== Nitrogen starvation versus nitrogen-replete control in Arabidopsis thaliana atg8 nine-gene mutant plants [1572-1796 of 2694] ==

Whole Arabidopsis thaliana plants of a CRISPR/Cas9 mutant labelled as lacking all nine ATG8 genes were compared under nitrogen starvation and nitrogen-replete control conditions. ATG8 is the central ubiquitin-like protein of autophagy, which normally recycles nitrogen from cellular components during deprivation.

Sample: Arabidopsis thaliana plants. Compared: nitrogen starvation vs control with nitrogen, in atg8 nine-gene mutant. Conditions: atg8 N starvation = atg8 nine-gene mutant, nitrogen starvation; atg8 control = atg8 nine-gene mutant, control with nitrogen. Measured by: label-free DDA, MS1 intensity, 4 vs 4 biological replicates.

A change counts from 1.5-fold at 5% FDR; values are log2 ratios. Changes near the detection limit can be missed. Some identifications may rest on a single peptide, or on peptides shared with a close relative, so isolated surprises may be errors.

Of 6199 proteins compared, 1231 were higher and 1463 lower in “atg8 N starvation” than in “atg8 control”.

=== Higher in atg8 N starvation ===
Gene	Name	Log2 ratio	Consistent replicates	q
ACLA-2	ATP-citrate synthase alpha chain protein 2	+0.9	4/4	0.0006
RANGAP2	RAN GTPase-activating protein 2	+0.9	4/4	0.0003
GGP3	Gamma-glutamyl peptidase 3	+0.9	4/4	4e-05
RPN5B	26S proteasome non-ATPase regulatory subunit 12 homolog B	+0.9	4/4	0.002
At4g29530	Thiamine phosphate phosphatase-like protein	+0.9	4/4	0.01
GSTU13	Glutathione S-transferase U13	+0.9	4/4	1e-05
CLPD	Chaperone protein ClpD, chloroplastic	+0.9	4/4	4e-05
At2g34585	Outer envelope membrane protein 7	+0.9	4/4	0.02
At3g13560	Glucan endo-1,3-beta-glucosidase 4	+0.9	4/4	0.004
NQR	NADPH:quinone oxidoreductase	+0.9	4/4	1e-06
At1g58280	Phosphoglycerate mutase-like protein 2	+0.9	4/4	0.003
At4g22000	(thale cress) hypothetical protein	+0.9	4/4	0.005
RBOHD	Respiratory burst oxidase homolog protein D	+0.9	4/4	0.01
MSBP2	Membrane steroid-binding protein 2	+0.9	4/4	3e-05
HEMA1	Glutamyl-tRNA reductase 1, chloroplastic	+0.9	3/3	0.01
ARGAH2	Arginase 2, chloroplastic/mitochondrial	+0.9	4/4	4e-05
CM2	Chorismate mutase 2	+0.9	4/4	0.0007
ACLB-2	ATP-citrate synthase beta chain protein 2	+0.9	4/4	9e-06
UGT92A1	UDP-glycosyltransferase 92A1	+0.9	4/4	8e-06
CDC48A	Cell division control protein 48 homolog A	+0.9	4/4	1e-07
GSTF7	Glutathione S-transferase F7	+0.9	4/4	6e-05
HSP70-2	Heat shock 70 kDa protein 2	+0.9	4/4	6e-06
GC6	Golgin candidate 6	+0.9	4/4	1e-06
ICDH	Peroxisomal isocitrate dehydrogenase [NADP]	+0.9	4/4	8e-06
HNL	Alpha-hydroxynitrile lyase	+0.9	4/4	7e-05
At5g19440	NAD-dependent epimerase/dehydratase domain-containing protein	+0.9	4/4	7e-07
DEGP8	Protease Do-like 8, chloroplastic	+0.9	4/4	0.007
DEGP7	Protease Do-like 7	+0.9	4/4	1e-05
PNC2	Peroxisomal adenine nucleotide carrier 2	+0.9	4/4	0.006
At5g04830	(thale cress) hypothetical protein	+0.9	4/4	7e-05
FPS1	Farnesyl pyrophosphate synthase 1, mitochondrial	+0.9	4/4	6e-07
MPK6	Mitogen-activated protein kinase 6	+0.9	4/4	5e-06
At2g40600	Appr-1-p processing enzyme family protein	+0.9	4/4	2e-06
At1g21400	2-oxoisovalerate dehydrogenase subunit alpha 1, mitochondrial	+0.9	4/4	3e-06
At2g35900	Mal d 1-associated protein	+0.9	4/4	0.04
PFK1	ATP-dependent 6-phosphofructokinase 1	+0.9	4/4	5e-05
ACT11	Actin-11	+0.9	4/4	5e-05
CBSCBSPB1	CBS domain-containing protein CBSCBSPB1	+0.9	4/4	0.002
COPT5	Copper transporter 5	+0.9	4/4	0.005
JAL35	Jacalin-related lectin 35	+0.9	4/4	8e-05
TUBB1	Tubulin beta-1 chain	+0.9	4/4	1e-05
GAD1	Glutamate decarboxylase 1	+0.9	4/4	1e-05
At1g05150	Uncharacterized TPR repeat-containing protein At1g05150	+0.9	4/4	0.02
BIA1	BAHD acyltransferase BIA1	+0.9	4/4	0.0001
DBP	Remorin	+0.9	4/4	0.002
At3g15810	Protein LURP-one-related 12	+0.9	4/4	0.0003
RFS1	Probable galactinol--sucrose galactosyltransferase 1	+0.9	4/4	0.05
At5g66420	AT5g66420/K1F13_7	+0.9	4/4	2e-06
SBT1.7	Subtilisin-like protease SBT1.7	+0.9	4/4	5e-06
VAMP711	Vesicle-associated membrane protein 711	+0.9	4/4	0.0007
GXM3	Glucuronoxylan 4-O-methyltransferase 3	+0.9	4/4	0.05
HAB1	Protein phosphatase 2C 16	+0.9	4/4	0.02
MIRO2	Mitochondrial Rho GTPase 2	+0.9	4/4	8e-06
PP2AB1	Serine/threonine protein phosphatase 2A 55 kDa regulatory subunit B alpha isoform	+0.9	4/4	1e-05
PMS1	DNA mismatch repair protein PMS1	+0.9	4/4	0.001
MTR4	DExH-box ATP-dependent RNA helicase DExH9	+0.9	4/4	3e-06
TET3	Tetraspanin-3	+0.9	4/4	0.02
CYP74A	Allene oxide synthase, chloroplastic	+0.9	4/4	2e-05
VAMP714	Vesicle-associated membrane protein 714	+0.9	4/4	0.0001
SAM1	S-adenosylmethionine synthase 1	+0.9	4/4	5e-06
At1g14950	(thale cress) hypothetical protein	+0.9	4/4	0.03
SBT1.4	Subtilisin-like protease SBT1.4	+0.9	4/4	1e-05
HPR3	Glyoxylate/hydroxypyruvate reductase HPR3	+0.9	4/4	0.004
At4g12790	GPN-loop GTPase 3	+0.9	4/4	7e-05
At1g77330	1-aminocyclopropane-1-carboxylate oxidase 5	+0.9	4/4	0.004
BAM2	Beta-amylase 2, chloroplastic	+0.9	4/4	0.0003
COI1	Coronatine-insensitive protein 1	+0.9	4/4	4e-06
SAHH2	Adenosylhomocysteinase 2	+0.9	4/4	7e-06
GEM	GLABRA2 expression modulator	+0.9	4/4	0.0009
GRXC4	Glutaredoxin-C4	+0.9	4/4	1e-05
CAD4	Cinnamyl alcohol dehydrogenase 4	+0.9	4/4	6e-07
At4g08320	tetratricopeptide repeat 8	+0.9	4/4	0.01
CINV2	Alkaline/neutral invertase CINV2	+0.9	4/4	0.001
ACLA-1	ATP-citrate synthase alpha chain protein 1	+0.9	4/4	3e-07
At5g09880	Splicing factor-like protein	+0.9	4/4	0.02
TSB2	Tryptophan synthase beta chain 2, chloroplastic	+0.9	4/4	0.0008
LSM1B	Sm-like protein LSM1B	+0.9	4/4	0.001
CYP89A9	Cytochrome P450 89A9	+0.9	4/4	0.02
At3g02770	Putative 4-hydroxy-4-methyl-2-oxoglutarate aldolase 1	+0.9	4/4	1e-05
FAB1D	Putative 1-phosphatidylinositol-3-phosphate 5-kinase FAB1D	+0.9	4/4	0.001
EMB1187	Probable ethanolamine kinase	+0.9	4/4	1e-05
ACR3	ACT domain-containing protein ACR3	+0.9	4/4	0.01
At4g22485	Bifunctional inhibitor/lipid-transfer protein/seed storage 2S albumin superfamily protein	+0.8	4/4	0.005
GLL22	GDSL esterase/lipase 22	+0.8	4/4	0.0006
DSS1(V)	Protein DSS1 HOMOLOG ON CHROMOSOME V	+0.8	4/4	0.02
At5g58110	AT5g58110/k21l19_90	+0.8	4/4	0.0001
At3g07140	GPI transamidase component Gpi16 subunit family protein	+0.8	4/4	0.0003
At5g56260	Putative 4-hydroxy-4-methyl-2-oxoglutarate aldolase 3	+0.8	4/4	1e-05
LST8-1	Target of rapamycin complex subunit LST8-1	+0.8	4/4	0.002
AT3G61990.1	O-MTase family 3 protein	+0.8	4/4	0.001
AIG2A	Protein AIG2 A	+0.8	4/4	0.005
PYR1	Abscisic acid receptor PYR1	+0.8	4/4	1e-05
LAC3	Laccase-3	+0.8	4/4	0.004
At4g17260	L-lactate dehydrogenase	+0.8	4/4	5e-06
SSL12	Protein STRICTOSIDINE SYNTHASE-LIKE 12	+0.8	4/4	0.0001
GSTU16	Glutathione S-transferase U16	+0.8	4/4	5e-06
TPS30	Terpenoid synthase 30	+0.8	4/4	0.0004
At1g07750	AT1G07750 protein	+0.8	4/4	5e-06
TOL1	TOM1-like protein 1	+0.8	4/4	7e-06
DPE2	4-alpha-glucanotransferase DPE2	+0.8	4/4	3e-06
At4g01897	At4g01897	+0.8	4/4	8e-06
PGR3	Pentatricopeptide repeat-containing protein At4g31850, chloroplastic	+0.8	4/4	0.0001
AGD6	Probable ADP-ribosylation factor GTPase-activating protein AGD6	+0.8	4/4	0.0001
At2g20960	PEARLI 4 protein	+0.8	4/4	0.003
At3g20370	TRAF-like family protein	+0.8	4/4	0.004
At3g01850	Ribulose-phosphate 3-epimerase	+0.8	4/4	0.0002
At4g34215	Probable carbohydrate esterase At4g34215	+0.8	4/4	6e-05
USP	UDP-sugar pyrophosphorylase	+0.8	4/4	7e-06
CRT3	Calreticulin-3	+0.8	4/4	9e-06
GLL23	Inactive GDSL esterase/lipase-like protein 23	+0.8	4/4	0.03
FMOGS-OX5	Flavin-containing monooxygenase FMO GS-OX5	+0.8	4/4	3e-05
PFK5	ATP-dependent 6-phosphofructokinase 5, chloroplastic	+0.8	4/4	7e-07
DRT102	DNA damage-repair/toleration protein DRT102	+0.8	4/4	1e-05

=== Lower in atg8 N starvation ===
Gene name	Protein	Log2 ratio	Consistent replicates	q
SE	Serrate RNA effector molecule	-1.3	4/4	0.0002
At2g45060	Alanine-tRNA ligase	-1.3	4/4	2e-05
At1g51060	Probable histone H2A.1	-1.3	4/4	6e-06
FTSZ2-1	Cell division protein FtsZ homolog 2-1, chloroplastic	-1.3	4/4	1e-06
At2g26200	tRNA methyltransferase 140a	-1.3	3/3	0.004
PTAC5	Protein disulfide isomerase pTAC5, chloroplastic	-1.3	4/4	0.03
At5g14260	Uncharacterized protein At5g14260	-1.3	4/4	6e-07
LPA3	Protein LPA3	-1.3	4/4	2e-07
PER33	Peroxidase 33	-1.3	4/4	4e-06
accD	Acetyl-coenzyme A carboxylase carboxyl transferase subunit beta, chloroplastic	-1.3	4/4	2e-07
DHS2	Phospho-2-dehydro-3-deoxyheptonate aldolase 2, chloroplastic	-1.3	4/4	2e-06
At1g73180	Eukaryotic translation initiation factor 2A	-1.3	4/4	0.0004
ERDJ2B	DnaJ protein ERDJ2B	-1.3	4/4	0.001
AT4G10030.1	Alpha/beta hydrolase domain 11	-1.3	4/4	2e-05
CKA3	Casein kinase II subunit alpha-3	-1.3	2/2	0.004
EIF(ISO)4G2	Eukaryotic translation initiation factor isoform 4G-2	-1.3	4/4	2e-06
At5g05360	At5g05360	-1.3	4/4	0.008
At1g49390	(thale cress) hypothetical protein	-1.3	3/3	0.03
PRS3	Ribose-phosphate pyrophosphokinase 3, chloroplastic	-1.3	4/4	1e-05
EIF2B	Eukaryotic translation initiation factor 2 subunit beta	-1.3	4/4	2e-06
At5g51130	Probable RNA methyltransferase At5g51130	-1.3	4/4	0.002
OFUT1	O-fucosyltransferase 1	-1.3	4/4	0.0002
At4g03120	U1 small nuclear ribonucleoprotein C	-1.3	4/4	0.0004
NUP93A	Nuclear pore complex protein NUP93A	-1.3	3/3	0.008
rps14	Small ribosomal subunit protein uS14c	-1.3	4/4	2e-05
PER34	Peroxidase 34	-1.3	4/4	3e-05
At2g03820	Nonsense-Mediated mRNA Decay 3	-1.3	4/4	0.0002
CYP97C1	Carotene epsilon-monooxygenase, chloroplastic	-1.3	4/4	0.0002
RH11	DEAD-box ATP-dependent RNA helicase 11	-1.3	4/4	7e-06
At5g13260	Coiled-coil domain-containing protein SCD2	-1.3	4/4	0.003
At3g16530	Lectin-like protein At3g16530	-1.3	4/4	2e-06
At1g04170	eukaryotic translation initiation factor 2 gamma subunit	-1.3	4/4	4e-06
AT4G10750.1		-1.3	4/4	0.003
CYP71B28	Cytochrome P450 71B28	-1.3	4/4	0.0008
SKI3	Tetratricopeptide repeat protein SKI3	-1.3	4/4	0.001
At5g63280	(thale cress) hypothetical protein	-1.3	3/3	0.005
LIP2	Octanoyltransferase LIP2, mitochondrial	-1.3	4/4	0.0002
RPL31	Large ribosomal subunit protein bL31c	-1.3	4/4	4e-06
GRXS14	Monothiol glutaredoxin-S14, chloroplastic	-1.3	4/4	7e-07
APA2	Aspartic proteinase A2	-1.3	4/4	3e-05
SR45	Serine/arginine-rich splicing factor SR45	-1.3	4/4	0.01
RSZ22	Serine/arginine-rich splicing factor RSZ22	-1.3	4/4	0.002
FTRA1	Ferredoxin-thioredoxin reductase subunit A1, chloroplastic	-1.3	4/4	2e-05
PAP12	Fe(3+)-Zn(2+) purple acid phosphatase 12	-1.3	4/4	5e-06
RP1	Pyruvate, phosphate dikinase regulatory protein 1, chloroplastic	-1.3	4/4	5e-06
petD	Cytochrome b6-f complex subunit 4	-1.3	4/4	0.01
GGR	Heterodimeric geranylgeranyl pyrophosphate synthase small subunit, chloroplastic	-1.3	4/4	0.0003
RPS13	Small ribosomal subunit protein uS13c	-1.3	4/4	7e-07
RPS1	Small ribosomal subunit protein bS1c	-1.3	4/4	3e-07
At5g64130	(thale cress) hypothetical protein	-1.3	4/4	0.0002
CBSX1	CBS domain-containing protein CBSX1, chloroplastic	-1.3	4/4	8e-07
At5g23390	AT5g23390/T32G24_2	-1.3	4/4	0.0007
At1g43860	At1g43860	-1.3	4/4	2e-05
TPS8	Probable alpha,alpha-trehalose-phosphate synthase [UDP-forming] 8	-1.3	4/4	0.0003
At4g23540	ARM repeat superfamily protein	-1.3	2/2	0.01
HTD1	Protein HEAT STRESS TOLERANT DWD 1	-1.3	4/4	0.0002
RFC3	Replication factor C subunit 3	-1.3	3/3	0.002
TIC214	Protein TIC 214	-1.3	4/4	0.05
At3g46100	Histidine--tRNA ligase, chloroplastic/mitochondrial	-1.2	4/4	4e-05
HDT3	Histone deacetylase HDT3	-1.2	4/4	1e-06
PATROL1	Protein unc-13 homolog	-1.2	4/4	0.008
SBT2.6	Subtilisin-like protease SBT2.6	-1.2	4/4	2e-06
LPR2	Multicopper oxidase LPR2	-1.2	4/4	8e-06
At4g33760	Aspartate--tRNA ligase, chloroplastic/mitochondrial	-1.2	4/4	4e-06
RPS15AD	Small ribosomal subunit protein uS8x	-1.2	4/4	3e-05
RPE	Ribulose-5-phosphate-3-epimerase, chloroplastic	-1.2	4/4	2e-06
At3g02730	Thioredoxin F1, chloroplastic	-1.2	4/4	1e-06
CLC-A	Chloride channel protein CLC-a	-1.2	4/4	0.02
MORF1	Multiple organellar RNA editing factor 1, mitochondrial	-1.2	4/4	0.002
petB	Cytochrome b6	-1.2	4/4	0.0007
At5g63440	UPF0235 protein At5g63440	-1.2	3/3	0.005
PAP10	Purple acid phosphatase 10	-1.2	4/4	0.009
PIP2-6	Probable aquaporin PIP2-6	-1.2	4/4	0.0009
BSD2	Protein BUNDLE SHEATH DEFECTIVE 2, chloroplastic	-1.2	4/4	4e-06
ICR3	Interactor of constitutive active ROPs 3	-1.2	4/4	0.03
ISPE	4-diphosphocytidyl-2-C-methyl-D-erythritol kinase, chloroplastic	-1.2	4/4	1e-05
NIFU1	NifU-like protein 1, chloroplastic	-1.2	4/4	0.0005
PSBQ2	Oxygen-evolving enhancer protein 3-2, chloroplastic	-1.2	4/4	5e-06
HCF173	Protein HIGH CHLOROPHYLL FLUORESCENCE PHENOTYPE 173, chloroplastic	-1.2	4/4	0.002
RBL12	RHOMBOID-like protein 12, mitochondrial	-1.2	3/3	0.03
ADF6	Actin-depolymerizing factor 6	-1.2	4/4	1e-05
MORF8	Multiple organellar RNA editing factor 8, chloroplastic/mitochondrial	-1.2	4/4	4e-06
At5g06660	Calcium load-activated calcium channel	-1.2	4/4	0.03
EMB2369	Leucine--tRNA ligase, chloroplastic/mitochondrial	-1.2	4/4	2e-05
HMGB2	High mobility group B protein 2	-1.2	4/4	0.0008
SCPL26	Serine carboxypeptidase-like 26	-1.2	4/4	7e-07
IPMS1	2-isopropylmalate synthase 1, chloroplastic	-1.2	4/4	1e-06
XYLA	Xylose isomerase	-1.2	4/4	2e-07
NIFU2	NifU-like protein 2, chloroplastic	-1.2	4/4	0.004
PLAT2	PLAT domain-containing protein 2	-1.2	4/4	1e-05
NIA2	Nitrate reductase [NADH] 2	-1.2	4/4	4e-07
IQD31	Protein IQ-DOMAIN 31	-1.2	4/4	0.005
MIC10	MICOS complex subunit MIC10	-1.2	4/4	0.0001
At3g16230	AT3G16230 protein	-1.2	4/4	9e-05
DEK4	DEK domain-containing chromatin-associated protein 4	-1.2	4/4	6e-06
RS2Z32	Serine/arginine-rich splicing factor RS2Z32	-1.2	2/2	0.01
PSRP6	Large ribosomal subunit protein cL38	-1.2	4/4	3e-05
At1g32060	Phosphoribulokinase, chloroplastic	-1.2	4/4	9e-07
GLU1	Ferredoxin-dependent glutamate synthase 1, chloroplastic/mitochondrial	-1.2	4/4	1e-06
CLPB4	Chaperone protein ClpB4, mitochondrial	-1.2	4/4	0.003
At1g33780	Electron transporter, putative (DUF179)	-1.2	4/4	9e-05
At1g54500	At1g54500/F20D21_31	-1.2	4/4	5e-05
DHS1	Phospho-2-dehydro-3-deoxyheptonate aldolase 1, chloroplastic	-1.2	4/4	8e-06
At3g55430	glucan endo-1,3-beta-D-glucosidase	-1.2	4/4	0.0002
RS31	Serine/arginine-rich splicing factor RS31	-1.2	4/4	9e-05
BGLU1	Beta-glucosidase 1	-1.2	2/2	0.02
At2g47640	Small nuclear ribonucleoprotein Sm D2	-1.2	4/4	4e-07
TIP2-2	Probable aquaporin TIP2-2	-1.2	4/4	0.001
OEP64	Outer envelope protein 64, chloroplastic	-1.2	4/4	0.001
RPL34	Large ribosomal subunit protein bL34c	-1.2	4/4	8e-06
SBT1.8	Subtilisin-like protease SBT1.8	-1.2	4/4	3e-05
AHB1	Anaerobic nitrite reductase AHB1	-1.2	4/4	0.0007